HSPB8, Heat shock protein beta-8 in Homo sapiens [Q9UJY1] (entries 1 to 181 of 362)

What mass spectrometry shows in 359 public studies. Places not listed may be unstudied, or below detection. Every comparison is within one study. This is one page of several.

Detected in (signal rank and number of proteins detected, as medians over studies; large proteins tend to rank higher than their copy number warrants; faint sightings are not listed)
left ventricle myocardium — rank 220 of 2800 (1 study)
interventricular septum — rank 310 of 5400 (1 study)
motor cortex — rank 280 of 3000 (1 study)
left ventricle — rank 660 of 5000 (5 studies, 360 to 1400)
organotypic epidermis — rank 780 of 6700 (1 study)
pheochromocytoma cells — rank 610 of 3600 (1 study)
myocardium — rank 540 of 2800 (1 study)
skeletal muscle fibers — rank 480 of 2200 (7 studies, 260 to 1700)
heart — rank 610 of 3500 (4 studies, 310 to 1300)
type 1 skeletal muscle fibers — rank 460 of 1900 (1 study)
type 2 skeletal muscle fibers — rank 460 of 1900 (1 study)
embryo — rank 410 of 1200 (1 study)
right atrial appendage — rank 760 of 3900 (1 study)
skeletal muscle — rank 580 of 2100 (16 studies, middle half 470 to 710)
CA1 region of hippocampus — rank 920 of 5300 (1 study)
glioblastoma cells — rank 1100 of 6800 (4 studies, 270 to 4700)
skin organoid epidermis — rank 1200 of 7100 (1 study)
MCF7-TR cells — rank 510 of 1300 (1 study)
colon organoids — rank 1200 of 6800 (1 study)
left atrial appendage — rank 700 of 2200 (1 study)
neural retina — rank 460 of 810 (1 study)
hippocampus — rank 1100 of 4200 (3 studies, 1000 to 1800)
cardiac fibroblasts — rank 1100 of 3900 (1 study)
thoracic aorta — rank 1400 of 6800 (1 study)
iPSC-derived cardiomyocytes — rank 1300 of 6000 (5 studies, 1000 to 5100)
placental villi (Homo sapiens with Zika virus) — rank 1000 of 3200 (1 study)
cardiac microtissue — rank 1000 of 3300 (1 study)
placental villi — rank 1000 of 3200 (1 study)
right atrium — rank 1300 of 5200 (2 studies)
DAOY cells — rank 1400 of 5900 (2 studies, 960 to 1900)
cardiac organoids — rank 1400 of 5200 (2 studies, 1000 to 1800)
epidermis — rank 910 of 2200 (2 studies)
medulloblastoma — rank 1800 of 8200 (1 study)
myoblasts — rank 1100 of 3400 (1 study)
AGS cells — rank 1400 of 5300 (3 studies, 1400 to 2500)
oral squamous cell carcinoma — rank 1300 of 4600 (1 study)
medulloblastoma tumor — rank 1800 of 8300 (1 study)
MCF-7 cells — rank 1600 of 6400 (19 studies, middle half 840 to 2800)
left atrium — rank 1500 of 5300 (1 study)
myoblasts (Homo sapiens with Zika virus) — rank 1200 of 3300 (1 study)
MFM223 and MDA-MB-231 cells — rank 1800 of 6900 (1 study)
urinary bladder — rank 1500 of 4600 (1 study)
stratum corneum — rank 1300 of 3500 (1 study)
HK-2 cells (Homo sapiens with Severe acute respiratory syndrome coronavirus 2) — rank 1400 of 4300 (1 study)
femoral artery — rank 1300 of 3600 (1 study)
hepatic stellate cells — rank 1800 of 6400 (1 study)
synovial membrane — rank 1800 of 7000 (1 study)
uterine fluid — rank 1100 of 2400 (1 study)
tonsil — rank 1600 of 5000 (1 study)
heart left ventricle — rank 1300 of 3100 (5 studies, 330 to 1600)
subcutaneous adipose tissue — rank 1600 of 4800 (2 studies, 1400 to 1700)
QBI-293 cells — rank 1900 of 7000 (1 study)
U251 cells — rank 1900 of 6600 (2 studies, 1700 to 2100)
skin — rank 1600 of 4700 (3 studies, 1100 to 2700)
articular chondrocytes — rank 2000 of 7200 (1 study)
BJ-5ta cells — rank 1900 of 6400 (1 study)
soleus muscle — rank 1600 of 4700 (2 studies)
brain — rank 1700 of 4900 (4 studies, 1400 to 2200)
cultured adipocytes — rank 1900 of 6000 (1 study)
BeWo b30 cells — rank 1500 of 4000 (1 study)
H292 cells — rank 1000 of 1700 (1 study)
colon submucosa/wall — rank 1300 of 3000 (1 study)
MCF7 and T47D cells — rank 2100 of 7400 (1 study)
blood outgrowth endothelial cells — rank 2200 of 8300 (1 study)
colon — rank 1900 of 5800 (2 studies, 1100 to 2700)
muscle-tendon tissue — rank 1400 of 3000 (1 study)
Huh7 cells (Homo sapiens with Severe acute respiratory syndrome coronavirus 2) — rank 1600 of 4200 (1 study)
HEK293A cells — rank 1700 of 4400 (1 study)
sputum — rank 1200 of 1900 (2 studies, 1100 to 1200)
liver endothelial cells — rank 2400 of 8400 (1 study)
A549-ACE2 cells (Homo sapiens with Severe acute respiratory syndrome-related coronavirus) — rank 2000 of 5700 (1 study)
A-498 cells — rank 2300 of 7400 (1 study)
glomerulus — rank 1400 of 2900 (2 studies, 1300 to 1600)
myotubes — rank 1600 of 3700 (2 studies, 810 to 2400)
esophagus — rank 1600 of 3400 (5 studies, 910 to 1700)
SCC61 cells — rank 1600 of 3300 (1 study)
perirhinal cortex — rank 1900 of 4900 (1 study)
SK-MEL-239 cells — rank 1900 of 4700 (1 study)
renal proximal tubular epithelial cells — rank 2400 of 7500 (1 study)
A549-ACE2 cells (Homo sapiens with Severe acute respiratory syndrome coronavirus 2) — rank 2100 of 5700 (1 study)
anterior lens capsule — rank 2100 of 5500 (1 study)
HFFF2 cells (Homo sapiens with Human betaherpesvirus 5) — rank 2300 of 6800 (1 study)
T47D cells — rank 2200 of 6400 (2 studies, 1900 to 2600)
MDA-MB-231 cells — rank 2000 of 5100 (7 studies, 610 to 6200)
brain microvascular endothelial cells — rank 2300 of 6500 (2 studies, 2000 to 2600)
kidney tubular epithelial cells — rank 2700 of 9200 (1 study)
meninges — rank 1600 of 3100 (1 study)
skin fibroblasts — rank 2200 of 5700 (3 studies, 670 to 2600)
renal proximal tubular epithelial cells (Homo sapiens with BK polyomavirus) — rank 2500 of 7500 (1 study)
olfactory bulb — rank 1600 of 3000 (2 studies, 1600 to 1700)
A549-ACE2 cells — rank 2300 of 5700 (1 study)
melanoma — rank 2600 of 7300 (3 studies, 2200 to 4900)
lung endothelial cells — rank 2800 of 8500 (1 study)
infrarenal aorta — rank 1500 of 2300 (1 study)
carotid atherosclerotic plaque — rank 2100 of 4400 (1 study)
substantia nigra — rank 2200 of 5000 (2 studies, 980 to 3400)
lung — rank 2700 of 7300 (4 studies, 1400 to 3900)
middle temporal gyrus — rank 1800 of 3200 (1 study)
trophoblast stem cells — rank 2300 of 5200 (2 studies, 1900 to 2600)
bronchial epithelial cells (Homo sapiens with Severe acute respiratory syndrome-related coronavirus) — rank 2300 of 5400 (1 study)
SUM159PT cells — rank 2400 of 6000 (4 studies, 2100 to 3800)
HPNE cells — rank 2200 of 4900 (1 study)
HFFF-TERT fibroblasts (Homo sapiens with Human betaherpesvirus 5) — rank 2800 of 7800 (1 study)
head and neck squamous cell carcinoma tumor — rank 3100 of 9200 (1 study)
U2OS cells — rank 2700 of 7000 (10 studies, middle half 1700 to 3000)
right ventricle myocardium — rank 1700 of 2600 (1 study)
HepaRG cells — rank 1600 of 2400 (1 study)
cardiac endothelial cells — rank 3000 of 8400 (1 study)
synovial fibroblasts — rank 2500 of 6000 (1 study)
Huh7 cells — rank 3000 of 8200 (5 studies, 970 to 6100)
H4 cells — rank 2400 of 5100 (1 study)
valve interstitial cells — rank 2900 of 7600 (1 study)
NCI-H1975 cells — rank 3000 of 7900 (1 study)
prefrontal cortex — rank 3100 of 8500 (1 study)
HPAF-II cells — rank 2400 of 4900 (1 study)
kidney endothelial cells — rank 3200 of 8500 (1 study)
brown adipocytes — rank 1900 of 3100 (1 study)
cerebral cortex — rank 2600 of 5600 (3 studies, 2500 to 3000)
K029A cells — rank 2900 of 6600 (1 study)
bronchial epithelial cells — rank 2600 of 5500 (1 study)
iPSC-derived myoblasts — rank 2700 of 5700 (1 study)
bronchial epithelial cells (Homo sapiens with Severe acute respiratory syndrome coronavirus 2) — rank 2600 of 5400 (1 study)
frontal cortex — rank 2600 of 5500 (2 studies, 2600 to 2700)
H226 cells — rank 2000 of 3100 (1 study)
ARPE-19 cells — rank 2900 of 6600 (2 studies, 1600 to 4200)
HCT116 cells — rank 3100 of 7600 (4 studies, 2200 to 5400)
LM3 cells — rank 2600 of 5300 (1 study)
iPSC-derived retinal pigment epithelium — rank 3100 of 7600 (1 study)
craniopharyngioma — rank 2200 of 3600 (1 study)
white matter — rank 2600 of 5200 (2 studies, 550 to 4700)
HFFF-TERT fibroblasts (Homo sapiens with human cytomegalovirus) — rank 2800 of 5800 (1 study)
low-grade serous ovarian carcinoma cell lines — rank 2700 of 5500 (1 study)
entorhinal cortex — rank 2600 of 4800 (1 study)
fibroblasts (Homo sapiens with human cytomegalovirus) — rank 3000 of 6600 (1 study)
U-87 MG cells — rank 3300 of 7900 (2 studies, 3100 to 3500)
Hs 578T cells — rank 2800 of 5500 (1 study)
SQ20B cells — rank 2100 of 3200 (1 study)
induced hepatocytes — rank 2900 of 5900 (1 study)
colon mucosa — rank 2100 of 3000 (1 study)
H460 cells — rank 2100 of 3000 (1 study)
Capan-2 cells — rank 2700 of 4900 (1 study)
SK-MEL-147 cells — rank 3400 of 8000 (1 study)
NCI-H1650 cells — rank 2200 of 3300 (1 study)
skeletal muscle myotubes — rank 2300 of 3600 (1 study)
HUVEC — rank 3400 of 7500 (4 studies, 2100 to 5400)
luminal progenitor cells — rank 3000 of 5800 (1 study)
endothelial colony forming cells — rank 3600 of 8300 (1 study)
breast — rank 3400 of 7300 (1 study)
brain endothelial cells — rank 3700 of 8500 (1 study)
pancreatic tumor — rank 3600 of 8200 (2 studies, 3400 to 3800)
MRC-5 cells (Homo sapiens with Simian adenovirus Y25 with Severe acute respiratory syndrome coronavirus 2) — rank 3100 of 5900 (1 study)
hTERT RPE-1 cells — rank 3500 of 7800 (2 studies, 3000 to 4100)
coronary artery smooth muscle cells — rank 2500 of 3800 (1 study)
SK-MEL-28 cells — rank 4200 of 11000 (1 study)
kidney tubulointerstitium — rank 3400 of 6800 (1 study)
brainstem — rank 2600 of 4000 (1 study)
parietal cortex — rank 2500 of 3700 (1 study)
liver spheroids — rank 3200 of 5900 (1 study)
aortic endothelial cells — rank 3800 of 8600 (1 study)
GAMG cells — rank 3400 of 7000 (2 studies, 3200 to 3700)
prostate cancer cells — rank 4000 of 9600 (1 study)
dermal fibroblasts — rank 3000 of 5300 (4 studies, 1600 to 4100)
BT-20 cells — rank 3700 of 8100 (1 study)
WM239A cells — rank 3500 of 7200 (1 study)
cancer-associated fibroblasts — rank 3500 of 6700 (2 studies, 2600 to 4300)
A549 cells — rank 3700 of 7500 (9 studies, middle half 3100 to 4600)
choroid plexus organoids — rank 3400 of 6300 (1 study)
mesangial cells — rank 3600 of 6800 (1 study)
HEK293 cells — rank 3700 of 7200 (5 studies, 190 to 4200)
proximal tubular epithelial cells — rank 3500 of 6400 (1 study)
MIA PaCa-2 cells — rank 3200 of 4900 (1 study)
HFF-1 cells — rank 3700 of 6500 (2 studies, 2300 to 5000)
umbilical vein endothelial cells — rank 3600 of 6200 (2 studies, 2900 to 4200)
exocrine pancreas — rank 3700 of 6700 (1 study)
fibroblasts (Homo sapiens with Murine respirovirus) — rank 3900 of 7300 (1 study)
22Rv1 cells — rank 3500 of 5800 (2 studies, 3100 to 3900)
cholangiocytes — rank 4000 of 7500 (1 study)
MRC-5 cells — rank 3500 of 5900 (1 study)
OECM-1 cells — rank 3800 of 6700 (1 study)
temporal cortex — rank 3400 of 5300 (1 study)
SaOS-2 cells — rank 3400 of 5400 (2 studies, 2100 to 4700)